== TG 16:0_40:7 ==

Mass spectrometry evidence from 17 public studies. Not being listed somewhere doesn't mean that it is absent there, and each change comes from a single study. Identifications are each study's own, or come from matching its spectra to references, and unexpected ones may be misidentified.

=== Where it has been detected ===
- blood plasma (Homo sapiens)  4 studies
- liver (Mus musculus)  2 studies
- blood serum (Homo sapiens)  1 study
- umbilical cord blood plasma (Homo sapiens)  1 study
- MCF-7 cells (Homo sapiens)  1 study
- T-47D cells (Homo sapiens)  1 study
- feces (Homo sapiens)  1 study
- A549 cells (Homo sapiens)  1 study
- T3M4 cells (Homo sapiens)  1 study
- bone marrow-derived macrophages (Mus musculus)  1 study
- liver tumor (Mus musculus)  1 study
- blood plasma (Mus musculus)  1 study
- white adipose tissue (Myotis lucifugus)  1 study
- liver (Rattus norvegicus)  1 study

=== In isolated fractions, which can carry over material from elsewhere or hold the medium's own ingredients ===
- SH-SY5Y cells, endolysosomes (Homo sapiens)  1 study

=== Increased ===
- long-chain triglyceride ketogenic diet vs control diet [plasma of mice bearing A375 human melanoma xenografts]: 1.9-fold (n=11)
- LCT-MCT ketogenic diet vs control diet [plasma of mice bearing A375 human melanoma xenografts]: 1.9-fold (n=10)
- long-chain triglyceride ketogenic diet vs control diet [plasma of mice bearing WM3000 human melanoma xenografts]: 3.3-fold (n=12)
- LCT-MCT ketogenic diet vs control diet [plasma of mice bearing WM3000 human melanoma xenografts]: 3.9-fold (n=12)
- acetylated LDL preload vs untreated [bone marrow-derived macrophages from male C57BL/6J mice]: 22-fold (n=4)
- TLR3 ligand (48 h) vs untreated [bone marrow-derived macrophages from male C57BL/6J mice]: 22-fold (n=4)
- TLR4 ligand (48 h) vs untreated [bone marrow-derived macrophages from male C57BL/6J mice]: 46-fold (n=4)
- TLR7 ligand (48 h) vs untreated [bone marrow-derived macrophages from male C57BL/6J mice]: 1.8-fold (n=4); this study has 4 more such comparisons
- TLR3 ligand (24 h) vs untreated [bone marrow-derived macrophages differentiated in culture from C57BL/6J mice]: 4.4-fold (n=4)
- TLR4 ligand (24 h) vs untreated [bone marrow-derived macrophages differentiated in culture from C57BL/6J mice]: 3.5-fold (n=4)
- TLR3 ligand (48 h) vs untreated [bone marrow-derived macrophages differentiated in culture from C57BL/6J mice]: 20-fold (n=4)
- TLR4 ligand (48 h) vs untreated [bone marrow-derived macrophages differentiated in culture from C57BL/6J mice]: 11-fold (n=4)
- TLR7 ligand (48 h) vs untreated [bone marrow-derived macrophages differentiated in culture from C57BL/6J mice]: 3.1-fold (n=4)
- TLR2 ligand (48 h) vs untreated [bone marrow-derived macrophages from C57BL/6J mice]: 1.8-fold (n=4)
- TLR3 ligand (48 h) vs untreated [bone marrow-derived macrophages from C57BL/6J mice]: 40-fold (n=4)
- TLR4 ligand (48 h) vs untreated [bone marrow-derived macrophages from C57BL/6J mice]: 21-fold (n=4)
- TLR7 ligand (48 h) vs untreated [bone marrow-derived macrophages from C57BL/6J mice]: 12-fold (n=4)
- TLR9 ligand (48 h) vs untreated [bone marrow-derived macrophages from C57BL/6J mice]: 4.3-fold (n=4)
- interferon-beta vs untreated [bone marrow-derived macrophages from C57BL/6J mice, wild-type]: 1.5-fold (n=4)
- interferon-gamma vs untreated [bone marrow-derived macrophages from C57BL/6J mice, wild-type]: 2.3-fold (n=4)
- TLR3 ligand vs untreated [bone marrow-derived macrophages from C57BL/6J mice, wild-type]: 14-fold (n=4)
- TLR4 ligand vs untreated [bone marrow-derived macrophages from C57BL/6J mice, wild-type]: 7.1-fold (n=4); this study has 3 more such comparisons
- high fat diet vs control diet, both PBS injected [liver of adult male C57BL/6N mice]: 12-fold (n=4)
- giredestrant (7 days) vs DMSO [human MCF-7 breast cancer cells]: 2-fold (n=4)
- giredestrant (14 days) vs DMSO [human MCF-7 breast cancer cells]: 1.5-fold (n=4)
- giredestrant (1 nM, 7 days) vs DMSO [human MCF-7 breast cancer cells]: 2.5-fold (n=4)
- giredestrant plus palbociclib (7 days) vs DMSO [human MCF-7 breast cancer cells]: 5.3-fold (n=4)